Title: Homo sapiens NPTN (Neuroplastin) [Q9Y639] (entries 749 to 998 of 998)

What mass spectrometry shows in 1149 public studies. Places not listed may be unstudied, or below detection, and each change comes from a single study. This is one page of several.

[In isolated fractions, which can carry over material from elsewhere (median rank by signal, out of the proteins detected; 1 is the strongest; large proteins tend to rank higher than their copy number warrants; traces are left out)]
HT-1197 cells, amyloid fraction; no. 330 of 1500 (1 study)
HEK293T cells, microsomes; no. 650 of 5600 (1 study)
RT4 cells, amyloid fraction; no. 320 of 1300 (1 study)
appendix, lysosome-enriched fraction; no. 430 of 2100 (1 study)
HCT116 cells, membranes; no. 590 of 3800 (1 study)
RPE1 cells, DNA-protein cross-links; no. 450 of 2200 (1 study)
MDA-MB-231 cells, extracellular vesicles; no. 440 of 2000 (3 studies, 250 to 450)
virions (Human betaherpesvirus 5 with Homo sapiens); no. 510 of 2800 (1 study)
virions (Zaire ebolavirus with Homo sapiens); no. 560 of 3300 (1 study)
MOLM-14 cells, extracellular vesicles; no. 540 of 2800 (1 study)
myeloma plasma cells, cell surface; no. 460 of 2000 (1 study)
HEK293 cells, exported nanoparticle-condensate complexes; no. 520 of 2500 (1 study)
IMR-90 cells, lysosomes; no. 380 of 1300 (1 study)
MCF-12F cells, mitochondria; no. 480 of 2100 (1 study)
HEK293T cells, lysosomes; no. 550 of 2600 (1 study)
MOLM-13 cells, mitochondria; no. 510 of 2100 (1 study)
brain microvessels, microvessels; no. 450 of 1600 (1 study)
fetal cortex cerebroids, insoluble extracellular matrix fraction; no. 560 of 2500 (1 study)
Huh7 cells, cytoplasm; no. 850 of 5700 (1 study)
angular gyrus, Sarkosyl-soluble fraction; no. 720 of 4000 (1 study)
HEK293 cells, mitochondria; no. 810 of 5200 (4 studies, 530 to 1100)
engineered vascular tissue, soluble extract; no. 1000 of 8100 (1 study)
MCF-7 cells, extracellular vesicles; no. 540 of 2100 (1 study)
spinal cord, synaptoneurosomes; no. 910 of 5500 (1 study)
retina, lysis buffer extract; no. 820 of 4400 (1 study)
glomerulus, cellular fraction; no. 640 of 2300 (1 study)
SHEP21N cells, membranes; no. 760 of 3200 (1 study)
NBL-S cells, plasma membrane; no. 940 of 4800 (1 study)
pancreatic cancer cell lines, cell surface; no. 800 of 3600 (1 study)
LAPC-4 cells, extracellular vesicles; no. 1000 of 5600 (1 study)
COLO 205 cells, extracellular vesicles; no. 630 of 2100 (1 study)
Jurkat cells, extracellular vesicles; no. 980 of 4600 (1 study)
amniotic fluid, extracellular vesicles; no. 930 of 4100 (2 studies, 500 to 1400)
U2OS cells, mitochondrial membranes; no. 890 of 3600 (1 study)
foreskin fibroblasts, cytoplasm; no. 1200 of 5900 (1 study)
ASC52telo cells, extracellular vesicles; no. 940 of 3700 (1 study)
kidney organoids, cellular fraction; no. 1000 of 4100 (1 study)
NCCIT cells, membranes; no. 920 of 3400 (1 study)
PNT2 cells, membranes; no. 870 of 3000 (1 study)
retinal pigment epithelium, mitochondria-enriched fraction; no. 1000 of 4100 (1 study)
IMR-90 cells, soluble fraction; no. 1400 of 7100 (1 study)
MDA-MB-231 cells, membranes; no. 1100 of 4300 (1 study)
cerebral cortex, microvessels; no. 1300 of 6100 (1 study)
neuroblastoma xenograft, plasma membrane; no. 1200 of 4300 (1 study)
NLF cells, plasma membrane; no. 1300 of 4300 (1 study)

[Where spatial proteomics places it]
plasma membrane; MRC-5 cells, fibroblasts, HFFF2 cells, U2OS cells, HCC827 cells, NCI-H322 cells, U251 cells, HEK293 cells, iNeurons, CFBE41o- cells, A549 cells

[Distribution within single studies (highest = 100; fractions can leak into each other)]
central nervous system cancer cell lines 100, upper aerodigestive tract cancer cell lines 90, esophagus cancer cell lines 69, urinary tract cancer cells 66, down to haematopoietic and lymphoid cancer cell lines 31
hCMEC/D3 cells plasma membrane 100, HBMEC/ciB cells plasma membrane 81, hCMEC/D3 cells crude membranes 66, HBMEC/ciB cells crude membranes 43
HCC1569 cells 100, HCC70 cells 89, HCC1937 cells 85, HCC1954 cells 82, down to SK-BR-3 cells 56
hepatic stellate cells 100, liver sinusoidal endothelial cells 27, Kupffer cells 25, hepatocytes 13
foreskin fibroblasts 100, embryoid bodies 29, induced pluripotent stem cells 28
HT-29 cells 100, induced pluripotent stem cells 68, RKO cells 50
foreskin fibroblasts 100, embryoid bodies 57, embryonic stem cells 56
foreskin fibroblasts 100, embryoid bodies 68, embryonic stem cells 52
REH cells cell surface 100, TOM-1 cells cell surface 65, SEM cells cell surface 55, BEL-1 cells cell surface 51, down to BV-173 cells cell surface 18
SKM-1 cells 100, U-937 cells 94, OCI-AML2 cells 84, HL-60 cells 74, down to Kasumi-1 cells 27
SH-4 cells 100, RPMI-7951 cells 94, G-361 cells 82, SK-MEL-3 cells 50, down to A375 cells 45
TALL-104 cells 100, COG-LL-355h cells 82, MHH-CALL-2 cells 75, Kasumi-10 cells 72, down to TANOUE cells 38
SU.86.86 cells 100, TT cells 89, KYSE-270 cells 86, COR-L24 cells 34
foreskin fibroblasts 100, embryonic stem cells 17, 2102Ep cells 6
Caco-2 cells membranes 100, PNT2 cells membranes 42, SK-BR-3 cells membranes 20
CAL-33 cells 100, SK-N-AS cells 67, HEK293T cells 54, Jurkat cells 45
RPE1 cells 100, U2OS cells 70, HCT116 cells 38, HEK293T cells 32
Huh7 cells 100, PLC/PRF/5 cells 88, HuH-6 cells 59, HuH-1 cells 58, down to HLE cells 24
NCI-H1975 cells 100, LPS141 cells 100, A431 cells 68, SK-MEL-2 cells 56, down to K562 cells 29
AsPC-1 cells 100, Panc 10.05 cells 61, HPAC cells 51, PANC-1 cells 42, down to MIA PaCa-2 cells 37
Huh7 cells 100, PLC/PRF/5 cells 87, Huh-6 cells 59, HuH-1 cells 58, down to PH5CM-LTb1 cells 3
NBL-S cells 100, NLF cells 54, SH-SY5Y cells 31
GIN31 cells 100, GIN8 cells 58, astrocytes 42, GIN28 cells 29
KURAMOCHI cells 100, CaOV3 cells 36, SK-OV-3 cells 36, NIH:OVCAR-3 cells 32, down to ES-2 cells 18
fractions of neural stem cells: nucleus 100, whole 52, cytosol 42
MCF10A cells 100, BT-549 cells 55, MDA-MB-231 cells 49
fractions of HEK293T cells: REEP5-positive ER membrane vesicles 100, microsomes 24, whole 13
fractions of HEK293T cells: SEC61b-positive ER membrane vesicles 100, microsomes 35, whole 20
fractions of MDA-MB-231 cells: motile vesicles 100, large extracellular vesicles 60, blebbisomes 50, small extracellular vesicles 27

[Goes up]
gemcitabine (20 nM, 24 h) vs untreated, in human A375 melanoma cells: 2.1× (n=3)
vemurafenib (24 h) vs untreated, in human A375 melanoma cells: 1.6× (n=3)
CR-1-31-B (10 nM, 36 h) vs DMSO, in human A375 melanoma cells: 1.9× (n=4)
doxycycline-induced EWSR1-FLI1 knockdown vs untreated, in human A673 Ewing sarcoma cells with doxycycline-inducible EWSR1-FLI1 shRNA: 1.6× (n=3)
osteogenic induction for 14 days vs growth medium (day 0), mock control cells, in human ASC/TERT1 adipose-derived mesenchymal stem cells carrying an empty vector: 1.6× (n=3)
7 days storage vs immediate processing, citrate tube, in large extracellular vesicles isolated from blood plasma of healthy adults: 5.7× (n=3)
TWS119 (7 µmol/L) vs DMSO, in chronically stimulated human primary CD8+ T cells expanded in culture: 1.6× (n=3)
doxycycline-induced EWSR1-FLI1 knockdown vs untreated, in human CHLA-10 Ewing sarcoma cells with doxycycline-inducible EWSR1-FLI1 shRNA: 2.4× (n=3)
3 µM Compound X (18 h) vs DMSO vehicle, in primary human intrahepatic cholangiocytes grown in culture: 1.6× (n=3)
cortical organoids (IDMA medium) vs undifferentiated iPSCs, in 10-week cortical organoids differentiated from human induced pluripotent stem cells vs human induced pluripotent stem cells (UCLiOO017-A-1 line): 4.5× (n=3)
cortical organoids (BrainPhys medium) vs undifferentiated iPSCs, in 10-week cortical organoids differentiated from human induced pluripotent stem cells vs human induced pluripotent stem cells (UCLiOO017-A-1 line): 6.3× (n=3)
STM METTL3 inhibitor vs DMSO, in cultured human cells: 1.6× (n=4)
14 days of differentiation (PBS) vs undifferentiated, in human neural stem cells differentiated in culture for 14 days vs human neural stem cells in culture: 2.2× (n=3)
30 days of differentiation vs undifferentiated stem cells, in human neocortex-derived neuroepithelial stem cell cultures: 1.9× (n=3)
60 days of differentiation vs undifferentiated stem cells, in human neocortex-derived neuroepithelial stem cell cultures: 2.4× (n=3)
90 days of differentiation vs undifferentiated stem cells, in human neocortex-derived neuroepithelial stem cell cultures: 2× (n=3)
120 days of differentiation vs undifferentiated stem cells, in human neocortex-derived neuroepithelial stem cell cultures: 3.5× (n=2)
embryoid body differentiation vs undifferentiated stem cells, in embryoid bodies differentiated from human HS980 embryonic stem cells vs human HS980 embryonic stem cells: 1.3× (n=3)
active eosinophilic esophagitis vs controls without active disease, in esophageal biopsies from people: 1.6× (n=15)
neoplastic parenchyma vs histologically healthy acinar parenchyma, in microdissected parenchymal regions of pancreas from pancreatic ductal adenocarcinoma patients: 1.7× (n=9)
5 µM FRB44 vs untreated, in patient-derived GNS166 glioma stem cells cultured as adherent neural stem cell cultures: 1.7× (n=4)
5 µM FRB56 vs untreated, in patient-derived GNS166 glioma stem cells cultured as adherent neural stem cell cultures: 1.6× (n=4)
YRDC knockdown vs control knockdown, both in high threonine medium, in human GSC456 glioblastoma stem cells: 1.3× (n=4)
PNPLA3-I148M vs wild-type PNPLA3, in human Hep3B hepatoma cells with endogenous PNPLA3 (HiBiT-tagged): 1.3× (n=8)
day 12 of hepatogenic differentiation vs day 0 undifferentiated, in human induced pluripotent stem cells undergoing hepatogenic differentiation: 2.1× (n=4)
day 12 of HC3X differentiation vs day 0 undifferentiated, in human induced pluripotent stem cells undergoing hepatogenic differentiation: 1.8× (n=4)
day 20 of HC3X differentiation vs day 0 undifferentiated, in human induced pluripotent stem cells undergoing hepatogenic differentiation: 2.1× (n=4)
serum-free substitute vs fetal bovine serum at seeding, 1 week culture, in 3D spheroids of primary human hepatocytes: 1.6× (n=4)
serum-free substitute vs fetal bovine serum at seeding, 3 weeks culture, in 3D spheroids of primary human hepatocytes: 1.6× (n=4)
miR-940 overexpression vs control pre-miR transfection, in human HT-1080 fibrosarcoma cells: 1.7× (n=4)
PHD2 and GSTP1 double knockout vs control, in human HT29 colorectal cancer cells: 1.6× (n=3)
differentiation time point 10 vs time point 1, in human iPSC-derived NGN2-induced glutamatergic neurons: 3× (n=2)
day 1 vs day 0 of neuronal differentiation, in H9 human embryonic stem cells differentiating into induced neurons by NGN2 induction: 1.3× (n=2)
day 2 vs day 0 of neuronal differentiation, in H9 human embryonic stem cells differentiating into induced neurons by NGN2 induction: 1.3× (n=2)
FAM134A/B/C, TEX264 and CCPG1 quintuple knockout vs wild type, in day-12 induced neurons derived from human H9 embryonic stem cells: 1.4× (n=3)
Torin vs untreated, in quintuple ER-phagy receptor knockout, in day-12 induced neurons derived from human H9 embryonic stem cells: 1.3× (n=3)
day 40 neurons vs undifferentiated iPSCs, in human iPSC-derived NGN2-induced glial-free excitatory neurons (igNeurons) differentiated from iPSCs: 5× (n=3)
day 7 of neuronal induction vs undifferentiated iPSCs, in human iPSC-derived cells carrying doxycycline-inducible NGN2, cultured feeder-free: 2× (n=3)
day 14 of neuronal induction vs undifferentiated iPSCs, in human iPSC-derived cells carrying doxycycline-inducible NGN2, cultured feeder-free: 2× (n=3)
day 60 vs day 5 of maturation, wild type, in human iPSC-derived cardiomyocytes: 9× (n=3)
day 17 of differentiation vs day 0, in human induced pluripotent stem cells differentiated into keratinocytes in culture: 2.2× (n=5)
day 3 of neuronal differentiation vs undifferentiated iPSCs, in human KOLF2.1J iPSCs differentiated into neurons in culture: 2.2× (n=5)
day 7 of neuronal differentiation vs undifferentiated iPSCs, in human KOLF2.1J iPSCs differentiated into neurons in culture: 4.8× (n=5)
day 10 of neuronal differentiation vs undifferentiated iPSCs, in human KOLF2.1J iPSCs differentiated into neurons in culture: 5.1× (n=5)
day 14 of neuronal differentiation vs undifferentiated iPSCs, in human KOLF2.1J iPSCs differentiated into neurons in culture: 6.2× (n=5); this study has 2 more such comparisons
hepatocellular carcinoma tumor vs adjacent non-tumor tissue, in liver tissue from patients with hepatocellular carcinoma: 1.9× (n=124)
hepatocellular carcinoma tumor vs adjacent non-tumorous liver, in immune cell-depleted cell pellets (tumor, hepatocyte and stromal cells) from liver tissue of patients with hepatocellular carcinoma: 2× (n=29)
severe alcohol-related hepatitis vs healthy liver, in RIPA-soluble protein fraction of human liver tissue: 2× (n=11)
alcohol-related cirrhosis vs healthy liver, in RIPA-soluble protein fraction of human liver tissue: 1.5× (n=11)
day 15 of differentiation vs day 0, wild type, in human LUHMES cells differentiated towards neurons in culture: 2.9× (n=3)
tamoxifen-resistant (TAMR) vs parental, both serum-starved and unstimulated, in human MCF7 breast cancer cells: 1.8× (n=3)
palbociclib (7 days) vs DMSO, in serum-containing medium, in human MDA-MB-231 breast cancer cells: 1.6× (n=2)
palbociclib (7 days) vs DMSO, serum-free medium for the last 24 h, in human MDA-MB-231 breast cancer cells: 1.5× (n=3)
CPYPP (10 µM, 24 h) vs untreated, in human MDA-MB-435 cells: 1.8× (n=2)
RMC-7977 (168 h) vs DMSO, in human PANC-1 pancreatic cancer cells: 1.5× (n=3)
500 nM brequinar (7 days) vs DMSO, in human PaTu-8902 pancreatic cancer cells: 1.5× (n=3)
5 uM brequinar (24 h) vs DMSO, in human PaTu-8988T pancreatic cancer cells: 1.4× (n=3)
signet ring carcinoma cells vs non-cancerous epithelial cells, in laser-microdissected cells from formalin-fixed prostate tissue of a patient with signet ring cell carcinoma: 1.5× (n=3)
day 8 vs day 0 of neuronal induction, 2D culture, in human ReNcell neural stem cells differentiated into neurons: 2× (n=2)
day 18 vs day 0 of neuronal induction, 2D culture, in human ReNcell neural stem cells differentiated into neurons: 2.4× (n=2)
day 3 vs day 0 of neuronal induction, 3D culture, in human ReNcell neural stem cells differentiated into neurons: 1.5× (n=2)
day 8 vs day 0 of neuronal induction, 3D culture, in human ReNcell neural stem cells differentiated into neurons: 1.8× (n=2)
day 18 vs day 0 of neuronal induction, 3D culture, in human ReNcell neural stem cells differentiated into neurons: 1.9× (n=2)
differentiated vs undifferentiated, wild type, in human SH-SY5Y neuroblastoma cells: 4.4× (n=3)
retinoic acid in 10% FBS for 6 days vs undifferentiated, in human SH-SY5Y neuroblastoma cells: 1.9× (n=3)
retinoic acid then retinoic acid plus TPA in 3% FBS for 6 days vs undifferentiated, in human SH-SY5Y neuroblastoma cells: 1.6× (n=3)
differentiation for 10 days vs undifferentiated, wild type, in human SH-SY5Y neuroblastoma cells: 1.6× (n=3)
500 nM decitabine vs untreated, in human SKOV3-IP1 ovarian cancer cells: 1.9× (n=3)
leiomyosarcoma vs undifferentiated pleomorphic sarcoma, in formalin-fixed paraffin-embedded soft tissue sarcoma tumours from patients: 2.1× (n=10)
day 90 vs day 60, in intact dorsal forebrain-enriched telencephalic organoids grown from human H9 embryonic stem cells: 1.4× (n=3)
Semliki Forest virus infection vs mock, in human THP-1 cells: 1.9× (n=4)
40 nM bis-HTE-dd-cGAMP for 18 h vs untreated, in human THP-1 monocytic cells: 1.6× (n=4)
MVA infection (12 h) vs mock-infected (12 h), in PMA-differentiated human THP-1 macrophages: 1.3× (n=2)
PMA-differentiated M0 macrophages vs undifferentiated THP-1 monocytes, in PMA-differentiated human THP-1 macrophages vs human THP-1 cells: 1.6× (n=3)
prostratin vs untreated, in human U1 promonocytic cells latently infected with HIV-1: 1.4× (n=3)
TBXT-inhibiting DARPin D4 vs control DARPin E3_5, both with non-targeting sgRNA, in human UM-Chor1 chordoma cells expressing Cas9: 1.6× (n=3)
severe obesity vs non-obese controls, in visceral abdominal adipose tissue of adults: 1.7× (n=16)

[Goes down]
22Rv1 prostate cancer cells vs benign RWPE-1 cells, both in MEM, in human 22Rv1 prostate cancer cells vs human RWPE-1 benign prostate epithelial cells: 1.8× (n=3)
PR8 virus with NS1 F103/M106 infection vs mock, in human A549 cells: 1.6× (n=6)
EBV infection (4 days) vs uninfected, in primary B cells isolated from human peripheral blood and cultured: 1.3× (n=3)
triple-negative breast tumor vs matched adjacent non-tumor tissue, in surgically resected breast tissue from patients with triple-negative breast cancer: 1.9× (n=9)
BT-549 triple-negative breast cancer cells vs non-tumorigenic MCF-10A cells, in human BT-549 breast cancer cells vs human MCF-10A breast epithelial cells: 1.7× (n=9)
SARS-CoV-2 infection (24 h) vs mock, in human Calu-3 cells: 1.8× (n=3)
colon tumour vs non-tumour mucosa, in extracellular vesicles isolated from the interstitium of human colon tissue: 1.5× (n=10)
colorectal cancer tumor vs adjacent normal tissue, in colon tissue from colorectal cancer patients: 1.6× (n=45)
L37AY40A mutant anastellin (30 µM, 24 h) vs untreated, in conditioned basal media from primary human coronary artery smooth muscle cells: 1.7× (n=3)
invasive carcinoma vs FOXJ1-negative epithelium, in laser-microdissected epithelial cells from human fallopian tube lesions and high-grade serous carcinoma: 1.6× (n=6)
HCMV infection (72 h) vs mock, in ZAP knockout cells, in human HFF-1 foreskin fibroblasts: 1.6× (n=4)
Zika virus infection vs mock, in empty-vector control cells, in human Huh7.5 hepatoma cells transduced with lentivirus: 1.8× (n=4)
iPSC 201B7 vs parental dermal fibroblasts, in human induced pluripotent stem cells 201B7 vs human dermal fibroblasts HDF1388 in culture: 4.6× (n=3)
imatinib-resistant ImR vs parental K562, both drug-free, in human K562 chronic myeloid leukemia cells and their imatinib-resistant derivative ImR: 1.5× (n=4)
CL1-5 cell line vs CL1-0 cell line, in membrane proteins from human lung adenocarcinoma cell lines: 1.9× (n=3)
STARD7 shRNA knockdown vs control shRNA, in human MCF7 breast cancer cells: 1.5× (n=3)
MDA-MB-231 triple-negative breast cancer cells vs non-tumorigenic MCF-10A cells, in human MDA-MB-231 breast cancer cells vs human MCF-10A breast epithelial cells: 1.9× (n=9)
TA shRNA knockdown vs wild type (10 days), in human MKL-1 Merkel cell carcinoma cells: 1.5× (n=3)
interferon gamma (M1 polarisation) vs M-CSF-only control, in surface proteins of human monocyte-derived macrophages differentiated in culture from CD14+ blood monocytes: 2.7× (n=2)
ONECUT2 induction with doxycycline vs uninduced, in human NCI-H510 small cell lung cancer cells with doxycycline-inducible ONECUT2: 1.7× (n=4)
10 µM TCBPS vs DMSO (8 days), in in vitro differentiated human SGBS adipocytes: 1.6× (n=4)
periprosthetic joint infection vs non-infectious arthroplasty failure, in sonicate fluid from arthroplasty components removed at revision surgery from people: 2.1× (n=24)
SW620 vs SW480 cells, in human SW620 colorectal adenocarcinoma cells vs human SW480 colorectal adenocarcinoma cells: 1.4× (n=3)
temozolomide for 6 days vs untreated, in human U251 glioblastoma cells under continuous temozolomide treatment: 1.6× (n=5)
CPSF6 knockdown vs non-silencing control, both at 37 °C, in human U-2 OS osteosarcoma cells: 1.6× (n=4)

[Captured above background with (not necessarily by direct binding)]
HA-ATL3 pull-down vs HA tag alone, mock-infected, in anti-HA pull-downs from human A549 cells constitutively expressing HA-tagged proteins: quantified only in ATL3 mock (n=4)
HA-calnexin pull-down vs HA tag alone, mock-infected, in anti-HA pull-downs from human A549 cells constitutively expressing HA-tagged proteins: quantified only in CNX mock (n=4)
calnexin-HA pull-down vs untagged-cell pull-down, mock-infected, in anti-HA pull-downs of ER-enriched post-mitochondrial fractions from human A549 cells: 5.6× (n=6)
CD9-TurboID vs cytosolic TurboID, 240 min biotin, in streptavidin pull-downs of biotinylated proteins from CD9-knockout human A549 lung epithelial cells: quantified only in CD9 uninfected 240 min (n=3)
FLAG-PLIN5 pull-down vs FLAG-β-Gal pull-down, in anti-FLAG pull-downs from human AC16 cardiomyocytes: quantified only in PLIN5 wt IP (n=3)
extracellular vesicles vs conditioned medium, in extracellular vesicles from primary human adipose-derived stem/stromal cells cultured in serum-free medium vs conditioned medium of primary human adipose-derived stem/stromal cells cultured in serum-free medium: quantified only in ASC vesicles (n=3)
anti-PD-L1 proximity biotinylation pull-down vs IgG1 isotype control, in streptavidin pull-downs of surface proximity-biotinylated proteins from human BLM melanoma cells: 8.7× (n=3)
extracellular vesicles vs conditioned medium, in extracellular vesicles from primary human dermal fibroblasts cultured in serum-free medium vs conditioned medium of primary human dermal fibroblasts cultured in serum-free medium: quantified only in DF vesicles (n=3)
x-alk-IAA probe with UV vs DMSO vehicle, in neutravidin pull-downs of clicked probe-labeled proteins from human epithelial cancer cells: quantified only in x-alk-IAA UV (n=4)
x-alk-IAA probe with UV vs without UV, in neutravidin pull-downs of clicked probe-labeled proteins from human epithelial cancer cells: quantified only in x-alk-IAA UV (n=4)
RNase H digestion of 28S rRNA vs no RNase H, in UV-crosslinked human HCT116 cells, RNA-crosslinked proteins released by targeted RNase H digestion: 5.1× (n=5)
TurboID-CFTR WT pull-down vs non-transfected cells, in streptavidin pull-downs of biotinylated proteins from human HEK293 cells: quantified only in TurboID-CFTR WT (n=4)
SLC6A8 wild-type pull-down vs GFP alone, in Strep-Tactin pull-downs from human HEK293 Jump-In cells expressing Strep-HA tagged bait: 11× (n=2)
Drp1 nanotrap D7 pull-down vs GFP-Trap control, in anti-Drp1 nanotrap and GFP-Trap pull-downs from soluble lysates of human HEK293 cells: quantified only in D7 nanotrap (n=3)
biotinylated glycoproteins vs non-biotinylated background, parental cells, in cell surface of human 293T cells: 470× (n=4)
biotinylated glycoproteins vs non-biotinylated background, TECPR2 mutant cells, in cell surface of human 293T cells: 2500× (n=4)
FAM134B BiCAP pull-down vs control vector pull-down, in anti-GFP BiCAP pull-downs from human HEK293T cells co-expressing V1 and V2 constructs: 2.1× (n=3)
GPER1-APEX2 proximity labelling vs APEX2-NES control, in streptavidin pull-downs of biotinylated proteins from human HEK293T cells transiently expressing APEX2 fusion proteins: quantified only in GPER1-APEX2 (n=3)
GPER1-APEX2 with estradiol vs APEX2-NES control, in streptavidin pull-downs of biotinylated proteins from human HEK293T cells transiently expressing APEX2 fusion proteins: quantified only in GPER1-APEX2 + E2 (n=3)
TurboID-TMEM120A vs TurboID-NES, in streptavidin pull-downs from ER membrane fractions of human HEK293T cells treated with oleic acid: 26× (n=3)
biotin-labelled surface pull-down vs no-biotin control, in surface-biotinylated proteins from human NCH82 glioblastoma cells: quantified only in NCH82 biotin (n=3)
Ac4GalNAz-labelled pull-down vs vehicle (DMSO) pull-down, in streptavidin pull-downs of newly synthesized extracellular matrix proteins from human NCI-H358 lung carcinoma cells grown in decellularized rat lung scaffolds: quantified only in scaffold Ac4GalNAz (n=3)
Ac4GalNAz-labelled pull-down vs vehicle (DMSO) pull-down, in streptavidin pull-downs of newly synthesized extracellular matrix proteins from human NCI-H358 lung carcinoma cell tumoroids: quantified only in tumoroid Ac4GalNAz (n=4)
surface-biotinylated capture vs control capture, hypoxia, in streptavidin pull-downs from patient-derived glioblastoma culture U3017MG: quantified only in Surface hypoxia (n=3)
endocytosed biotinylated capture vs control capture, hypoxia, in streptavidin pull-downs from patient-derived glioblastoma culture U3017MG: quantified only in Endocytosed hypoxia (n=3)
surface biotinylation pull-down vs non-biotinylated control, in KMT2A-rearranged B-cell precursor acute lymphoblastic leukemia patient-derived xenograft cells isolated from spleens of NSG mice: quantified only in Biotinylated (n=11)
LAMTOR1-GFP pull-down vs GFP alone, in USP32 wild-type cells, in GFP-Trap pull-downs from transfected human RPE-1 cells: 3.2× (n=3)
probe 1 vs Navtemadlin alone without probe, in streptavidin-enriched proteins from human SJSA-1 cells photo-crosslinked with clickable probes: quantified only in Probe 1 (n=4)
probe 2 vs Navtemadlin alone without probe, in streptavidin-enriched proteins from human SJSA-1 cells photo-crosslinked with clickable probes: quantified only in Probe 2 (n=4)
OB-b3 probe (1 µM) vs null probe (20 µM), in biotin-azide Neutravidin pull-downs of photo-crosslinked probe-labelled proteins from human SJSA-1 cells: quantified only in OB-b3 probe (n=4)
OP-1 probe (10 µM) vs null probe (20 µM), in biotin-azide Neutravidin pull-downs of photo-crosslinked probe-labelled proteins from human SJSA-1 cells: quantified only in OP-1 probe (n=4)
basolateral biotinylated pull-down vs non-biotinylated background, in NeutrAvidin pull-downs from polarized human T84 cell monolayers on transwell inserts: 9.6× (n=4)
biotin-labelled surface pull-down vs no-biotin control, in surface-biotinylated proteins from human U-87 MG glioblastoma cells: quantified only in U87 biotin (n=3)
surface-biotinylated capture vs control capture, normoxia, in streptavidin pull-downs from human U87MG glioma cells: quantified only in Surface normoxia (n=3)
surface-biotinylated capture vs control capture, hypoxia, in streptavidin pull-downs from human U87MG glioma cells: quantified only in Surface hypoxia (n=3)
endocytosed biotinylated capture vs control capture, normoxia, in streptavidin pull-downs from human U87MG glioma cells: quantified only in Endocytosed normoxia (n=3)
endocytosed biotinylated capture vs control capture, hypoxia, in streptavidin pull-downs from human U87MG glioma cells: quantified only in Endocytosed hypoxia (n=3)

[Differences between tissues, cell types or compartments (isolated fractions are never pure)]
embryonal carcinoma cells vs foreskin fibroblasts, in Homo sapiens: 11× lower (n=3)
heparin cation exchange peak vs protein extract, in guanidine-HCl extracts of thoracic aortic aneurysm tissue from patients: 2.3× higher (n=4)
cancer-associated fibroblasts vs cancer cell lines, in Homo sapiens: 3× higher (n=3)
P1 subpopulation vs unfractionated bulk sEVs, in Homo sapiens cardiac progenitor cells extracellular vesicles: 2.2× higher (n=4)
membrane/organelle fraction vs cytosol, resting cells, in Homo sapiens CD4+ T cells: 3.2× higher (n=3)
isolated cerebral vessels vs bulk cortical tissue, in cortical brain tissue of healthy adult humans: 6.2× lower (n=4)
non-vesicular fraction vs small EVs, in conditioned medium of human DiFi colorectal cancer cells grown in a 3D hollow-fiber bioreactor: quantified only in Small EVs (n=4)
embryonic stem cells vs foreskin fibroblasts, in Homo sapiens: 5.7× lower (n=3)
epithelium overlying fibroblastic foci vs IPF alveoli, in laser-capture microdissected formalin-fixed lung tissue from humans: 1.8× lower (n=11)
fibroblasts vs embryonic stem cells, in Homo sapiens: 3.8× higher (n=3)
fibroblastic foci vs IPF alveoli, in laser-capture microdissected formalin-fixed lung tissue from humans: 2.8× lower (n=12)
fibroblasts vs iPSCs, in Homo sapiens: 3.5× higher (n=3)
foreskin fibroblasts vs H9 embryonic stem cells, in Homo sapiens: 1.8× higher (n=3)
foreskin fibroblasts vs HS980 embryonic stem cells, in Homo sapiens: 1.9× higher (n=3)
nuclear vs cytoplasmic fraction, mock-infected, in Homo sapiens foreskin fibroblasts: 1.9× lower (n=3)
plasma membrane vs crude membrane in HBMEC/ciB cells, in Homo sapiens HBMEC/ciB cells: 1.8× higher (n=3)
microsomes vs cell lysate, in human HEK293T cells expressing cleavable epitope-tagged SEC61b: 1.6× higher (n=3)
hepatic stellate cells vs hepatocytes, in Homo sapiens: 7.7× higher (n=3)
HT-29 cells vs iPSCs, in Homo sapiens: 1.5× higher (n=3)
Huh-7 Lunet hepatoma cells vs HEK293 cells, in Homo sapiens: 2.9× higher (n=4)
100,000 g pellet vs 10,000 g pellet, in extracellular vesicles from conditioned medium of human Jurkat cells: 1.7× higher (n=3)
KURAMOCHI vs OVSAHO cells, in Homo sapiens: 3.9× higher (n=6)
KURAMOCHI vs NIHOVCAR3 cells, in Homo sapiens: 3.1× higher (n=6)
KURAMOCHI vs CAOV3 cells, in Homo sapiens: 2.7× higher (n=6)
CD44-negative GLAST-negative oligodendrocyte-like cells vs CD44-positive GLAST-positive astrocyte-like cells, in sorted cells of the IDH1-mutant astrocytoma-derived line LGG275 after growth factor withdrawal: 1.6× lower (n=3)
MoVes vs small EVs, in extracellular vesicles from human MDA-MB-231 breast cancer cells: 3.8× higher (n=3)
nucleus vs whole cell input, in human neural stem cells: 1.7× higher (n=4)
nucleus vs cytosol, in human neural stem cells: 2.3× higher (n=4)
islets vs exocrine tissue, non-pregnant, in Homo sapiens: 1.9× higher (n=6)
RKO cells vs iPSCs, in Homo sapiens: 1.4× lower (n=3)
small extracellular vesicles vs cell lysate, in human SW480 colorectal cancer cells: quantified only in SW480 sEV (n=3)
large extracellular vesicles vs cell lysate, in human SW480 colorectal cancer cells: quantified only in SW480 lEV (n=3)
small extracellular vesicles vs cell lysate, in human SW620 colorectal cancer cells: quantified only in SW620 sEV (n=3)
large extracellular vesicles vs cell lysate, in human SW620 colorectal cancer cells: quantified only in SW620 lEV (n=3)
white matter vs cortex in control brain, in laser-microdissected formalin-fixed post-mortem human brain tissue: 4.2× lower (n=3)

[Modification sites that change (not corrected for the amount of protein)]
S383 phosphorylation (Q9Y639): vvDD-IL2 vaccinia virus infection vs mock, in human PANC-1 pancreatic carcinoma cells: 1.6× higher (n=4)